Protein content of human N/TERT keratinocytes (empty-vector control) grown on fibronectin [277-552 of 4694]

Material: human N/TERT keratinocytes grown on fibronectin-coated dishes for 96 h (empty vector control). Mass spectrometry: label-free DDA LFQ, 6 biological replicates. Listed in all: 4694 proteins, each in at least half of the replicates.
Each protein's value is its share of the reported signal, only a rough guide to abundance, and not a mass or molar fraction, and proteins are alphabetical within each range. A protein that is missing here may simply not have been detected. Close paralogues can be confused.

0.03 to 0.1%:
symbol	name
A0A1W2PNV4	Actin-related protein 2/3 complex subunit 1A
ABCE1	ATP-binding cassette sub-family E member 1
ACAT1	Acetyl-CoA acetyltransferase, mitochondrial
ACO2	Aconitate hydratase, mitochondrial
ACSL3	Fatty acid CoA ligase Acsl3
ACTA1/ACTC1/ACTG2/…	Actin, alpha skeletal muscle
ACTC1/ACTA1	Actin, alpha cardiac muscle 1
ACTR2	Actin-related protein 2
ADH5	Alcohol dehydrogenase class-3
AHNAK2	Protein AHNAK2
AKR1B1	Aldo-keto reductase family 1 member B1
AKR1C1	Aldo-keto reductase family 1 member C1
ALDH18A1	Delta-1-pyrroline-5-carboxylate synthase
ALDH7A1	Alpha-aminoadipic semialdehyde dehydrogenase
ANP32A	Acidic leucine-rich nuclear phosphoprotein 32 family member A
AP2B1	AP-2 complex subunit beta
APEX1	DNA repair nuclease/redox regulator APEX1
ARCN1	Coatomer subunit delta
ARPC2	Actin-related protein 2/3 complex subunit 2
ARPC4	Actin-related protein 2/3 complex subunit 4
ATP5PO	ATP synthase peripheral stalk subunit OSCP, mitochondrial
C1QBP	Complement component 1 Q subcomponent-binding protein, mitochondrial
CACYBP	Calcyclin-binding protein
CALD1	Caldesmon 1
CALU	Calumenin
CAPG	Macrophage-capping protein
CAPN1	Calpain-1 catalytic subunit
CAPN2	Calpain-2 catalytic subunit
CAPNS1	Calpain small subunit 1
CAPZA1	F-actin-capping protein subunit alpha-1
CAPZB	F-actin-capping protein subunit beta
CAV1	Caveolin-1
CBR1	Carbonyl reductase [NADPH] 1
CHD4	Chromodomain-helicase-DNA-binding protein 4
CKMT1A	Creatine kinase U-type, mitochondrial
CNDP2	Cytosolic non-specific dipeptidase
COPB2	Coatomer subunit beta'
COPE	Coatomer subunit epsilon
CS	Citrate synthase, mitochondrial
CSDE1	Cold shock domain-containing protein E1
CSTB	Cystatin-B
CTNND1	Catenin delta-1
CTPS1	CTP synthase 1
CTSB	Cathepsin B
CTSC	Dipeptidyl peptidase 1
CTSD	Cathepsin D
CTTN	Src substrate cortactin
CYB5R3	NADH-cytochrome b5 reductase 3
CYCS	Cytochrome c
DARS1	Aspartate--tRNA ligase, cytoplasmic
DBI	Acyl-CoA-binding protein
DCTN1	Dynactin subunit 1
DDB1	DNA damage-binding protein 1
DDOST	Dolichyl-diphosphooligosaccharide--protein glycosyltransferase 48 kDa subunit
DDX1	ATP-dependent RNA helicase DDX1
DDX6	Probable ATP-dependent RNA helicase DDX6
DHX15	ATP-dependent RNA helicase DHX15
DIAPH1	Protein diaphanous homolog 1
DLD	Dihydrolipoyl dehydrogenase, mitochondrial
DNAJA1	DnaJ homolog subfamily A member 1
DNM1L	Dynamin-1-like protein
DPYSL2	Dihydropyrimidinase-related protein 2
DSTN	Destrin
EEF1B2	Elongation factor 1-beta
EFTUD2	116 kDa U5 small nuclear ribonucleoprotein component
EGFR	Epidermal growth factor receptor
EIF2S1	Eukaryotic translation initiation factor 2 subunit 1
EIF2S2	Eukaryotic translation initiation factor 2 subunit 2
EIF2S3/EIF2S3B	Eukaryotic translation initiation factor 2 subunit 3
EIF3B	Eukaryotic translation initiation factor 3 subunit B
EIF3C/EIF3CL	Eukaryotic translation initiation factor 3 subunit C
EIF3E	Eukaryotic translation initiation factor 3 subunit E
EIF3I	Eukaryotic translation initiation factor 3 subunit I
EIF3L	Eukaryotic translation initiation factor 3 subunit L
EIF3M	Eukaryotic translation initiation factor 3 subunit M
EIF4A3	Eukaryotic initiation factor 4A-III
EIF4H	Eukaryotic translation initiation factor 4H
EIF5B	Eukaryotic translation initiation factor 5B
EIF6	Eukaryotic translation initiation factor 6
ERO1A	ERO1-like protein alpha
ERP44	Endoplasmic reticulum resident protein 44
ESD	S-formylglutathione hydrolase
ETFA	Electron transfer flavoprotein subunit alpha, mitochondrial
FDPS	Farnesyl pyrophosphate synthase
FEN1	Flap endonuclease 1
FH	Fumarate hydratase, mitochondrial
FKBP1A	Peptidyl-prolyl cis-trans isomerase FKBP1A
FKBP5	Peptidyl-prolyl cis-trans isomerase FKBP5
FN1	Fibronectin
FUBP1	Far upstream element-binding protein 1
G3BP1	Ras GTPase-activating protein-binding protein 1
GFPT1	Glutamine--fructose-6-phosphate aminotransferase [isomerizing] 1
GLO1	Lactoylglutathione lyase
GLUD1/GLUD2	Glutamate dehydrogenase 1, mitochondrial
GMPS	GMP synthase [glutamine-hydrolyzing]
GOT1	Aspartate aminotransferase, cytoplasmic
GOT2	Aspartate aminotransferase, mitochondrial
GSTO1	Glutathione S-transferase omega-1
H1-5	Histone H1.5
H3C1/H3-4/H3-5	Histone H3.1
HADHB	Trifunctional enzyme subunit beta, mitochondrial
HDGF	Hepatoma-derived growth factor
HDLBP	Vigilin
HINT1	Adenosine 5'-monophosphoramidase HINT1
HK1	Hexokinase-1
HNRNPA0	Heterogeneous nuclear ribonucleoprotein A0
HNRNPAB	Heterogeneous nuclear ribonucleoprotein A/B
HNRNPF	Heterogeneous nuclear ribonucleoprotein F
HNRNPR	Heterogeneous nuclear ribonucleoprotein R
HSD17B4	Peroxisomal multifunctional enzyme type 2
HSPE1	10 kDa heat shock protein, mitochondrial
HUWE1	E3 ubiquitin-protein ligase HUWE1
IDH1	Isocitrate dehydrogenase [NADP] cytoplasmic
ILF2	Interleukin enhancer-binding factor 2
IMMT	MICOS complex subunit MIC60
IPO7	Importin-7
ITGB1	Integrin beta-1
KHDRBS1	KH domain-containing, RNA-binding, signal transduction-associated protein 1
KHSRP	Far upstream element-binding protein 2
KIF5B	Kinesin-1 heavy chain
LARS1	Leucine--tRNA ligase, cytoplasmic
LGALS3	Galectin-3
LMAN1	Protein ERGIC-53
LMNB1	Lamin-B1
LRRC59	Leucine-rich repeat-containing protein 59
MACF1	Microtubule actin crosslinking factor 1
MACROH2A1	Core histone macro-H2A.1
MANF	Mesencephalic astrocyte-derived neurotrophic factor
MAPRE1	Microtubule-associated protein RP/EB family member 1
MARS1	Methionine--tRNA ligase, cytoplasmic
MT2A	Metallothionein-2
MTAP	S-methyl-5'-thioadenosine phosphorylase
MVP	Major vault protein
MYH10	Myosin-10
MYL12A/MYL12B	Myosin regulatory light chain 12A
MYL12B	Myosin regulatory light chain 12B
MYOF	Myoferlin
NAA15	N-alpha-acetyltransferase 15, NatA auxiliary subunit
NACA	Nascent polypeptide-associated complex subunit alpha
NAMPT	Nicotinamide phosphoribosyltransferase
NAP1L1	Nucleosome assembly protein 1-like 1
NARS1	Asparagine--tRNA ligase, cytoplasmic
NDRG1	Protein NDRG1
NQO1	NAD(P)H dehydrogenase [quinone] 1
NUDC	Nuclear migration protein nudC
NUTF2	Nuclear transport factor 2
OAT	Ornithine aminotransferase, mitochondrial
OLA1	Obg-like ATPase 1
PAFAH1B2	Platelet-activating factor acetylhydrolase IB subunit alpha2
PAK2	Serine/threonine-protein kinase PAK 2
PARP1	Poly [ADP-ribose] polymerase 1
PCBP2	Poly(rC) binding protein 2
PCMT1	Protein-L-isoaspartate(D-aspartate) O-methyltransferase
PCNA	Proliferating cell nuclear antigen
PDLIM5	PDZ and LIM domain protein 5
PGM1	Phosphoglucomutase-1
PHB2	Prohibitin-2
PHGDH	D-3-phosphoglycerate dehydrogenase
PKP3	Plakophilin-3
PLIN3	Perilipin-3
PLOD2	Procollagen-lysine,2-oxoglutarate 5-dioxygenase 2
PNP	Purine nucleoside phosphorylase
POP1	Ribonucleases P/MRP protein subunit POP1
PRDX2	Peroxiredoxin-2
PRDX3	Thioredoxin-dependent peroxide reductase, mitochondrial
PRDX5	Peroxiredoxin-5, mitochondrial
PREP	Prolyl endopeptidase
PRKCSH	Glucosidase 2 subunit beta
PRMT1	Protein arginine N-methyltransferase 1
PRPF19	Pre-mRNA-processing factor 19
PRPF8	Pre-mRNA-processing-splicing factor 8
PSAT1	Phosphoserine aminotransferase
PSMA1	Proteasome subunit alpha type-1
PSMA5	Proteasome subunit alpha type-5
PSMA6	Proteasome subunit alpha type-6
PSMA7	Proteasome subunit alpha type-7
PSMB1	Proteasome subunit beta type-1
PSMC1	26S proteasome regulatory subunit 4
PSMC2	26S proteasome regulatory subunit 7
PSMC4	26S proteasome regulatory subunit 6B
PSMC5	26S proteasome regulatory subunit 8
PSMC6	26S proteasome regulatory subunit 10B
PSMD1	26S proteasome non-ATPase regulatory subunit 1
PSMD11	26S proteasome non-ATPase regulatory subunit 11
PSMD12	26S proteasome non-ATPase regulatory subunit 12
PSMD13	26S proteasome non-ATPase regulatory subunit 13
PSMD3	26S proteasome non-ATPase regulatory subunit 3
PSME1	Proteasome activator complex subunit 1
PTGES3	Prostaglandin E synthase 3
QARS1	Glutamine--tRNA ligase
RAB1A	Ras-related protein Rab-1A
RAB7A	Ras-related protein Rab-7a
RANBP1	Ran-specific GTPase-activating protein
RANGAP1	Ran GTPase-activating protein 1
RBBP7	Histone-binding protein RBBP7
RHOA	Transforming protein RhoA
RPL13A	Large ribosomal subunit protein uL13
RPL14	Large ribosomal subunit protein eL14
RPL17	Large ribosomal subunit protein uL22
RPL19	Large ribosomal subunit protein eL19
RPL21	Large ribosomal subunit protein eL21
RPL22	Large ribosomal subunit protein eL22
RPL24	Large ribosomal subunit protein eL24
RPL27	Large ribosomal subunit protein eL27
RPL27A	Large ribosomal subunit protein uL15
RPL29	Large ribosomal subunit protein eL29
RPL30	Large ribosomal subunit protein eL30
RPL31	Large ribosomal subunit protein eL31
RPL35	Large ribosomal subunit protein uL29
RPL35A	Large ribosomal subunit protein eL33
RPL36	Large ribosomal subunit protein eL36
RPL37A	Large ribosomal subunit protein eL43
RPL9	Large ribosomal subunit protein uL6
RPN2	Dolichyl-diphosphooligosaccharide--protein glycosyltransferase subunit 2
RPS13	Small ribosomal subunit protein uS15
RPS15A	Small ribosomal subunit protein uS8
RPS17	Small ribosomal subunit protein eS17
RPS20	Small ribosomal subunit protein uS10
RPS21	Small ribosomal subunit protein eS21
RPS23	Small ribosomal subunit protein uS12
RPS24	Small ribosomal subunit protein eS24
RPS25	Small ribosomal subunit protein eS25
RPS26/RPS26P11	Small ribosomal subunit protein eS26
RPS28	Small ribosomal subunit protein eS28
RRBP1	Ribosome-binding protein 1
RTCB	RNA-splicing ligase RtcB homolog
RTN4	Reticulon-4
RUVBL2	RuvB-like 2
S100A14	Protein S100-A14
S100A16	Protein S100-A16
SARS1	Serine--tRNA ligase, cytoplasmic
SEPTIN2	Septin-2
SEPTIN7	Septin-7
SEPTIN9	Septin-9
SF3B1	Splicing factor 3B subunit 1
SF3B2	Splicing factor 3B subunit 2
SF3B3	Splicing factor 3B subunit 3
SLC25A3	Solute carrier family 25 member 3
SLC25A5	ADP/ATP translocase 2
SNRNP200	U5 small nuclear ribonucleoprotein 200 kDa helicase
SOD1	Superoxide dismutase [Cu-Zn]
SRSF1	Serine/arginine-rich splicing factor 1
SRSF3	Serine/arginine-rich splicing factor 3
SSB	Lupus La protein
ST13/ST13P5	Hsc70-interacting protein
STAT1	Signal transducer and activator of transcription 1-alpha/beta
STMN1	Stathmin
STRAP	Serine-threonine kinase receptor-associated protein
SUPT16H	FACT complex subunit SPT16
TALDO1	Transaldolase
TES	Testin
TMSB10	Thymosin beta-10
TMSB4X	Thymosin beta-4
TOP1	DNA topoisomerase 1
TPD52L2	Tumor protein D54
TPR	Nucleoprotein TPR
TTLL12	Tubulin--tyrosine ligase-like protein 12
TUBA4A	Tubulin alpha-4A chain
TXNDC17	Thioredoxin domain-containing protein 17
TXNDC5	Thioredoxin domain-containing protein 5
UBE2N/UBE2NL	Ubiquitin-conjugating enzyme E2 N
UGP2	UTP--glucose-1-phosphate uridylyltransferase
UPF1	Regulator of nonsense transcripts 1
UQCRC1	Cytochrome b-c1 complex subunit 1, mitochondrial
UQCRC2	Cytochrome b-c1 complex subunit 2, mitochondrial
VAPA	Vesicle-associated membrane protein-associated protein A
VARS1	Valine--tRNA ligase
VAT1	Synaptic vesicle membrane protein VAT-1 homolog
VDAC2	Non-selective voltage-gated ion channel VDAC2
VPS35	Vacuolar protein sorting-associated protein 35
WARS1	Tryptophan--tRNA ligase, cytoplasmic
XPO1	Exportin-1
YARS1	Tyrosine--tRNA ligase, cytoplasmic
YBX1	Y-box-binding protein 1
YWHAH	14-3-3 protein eta
ZYX	Zyxin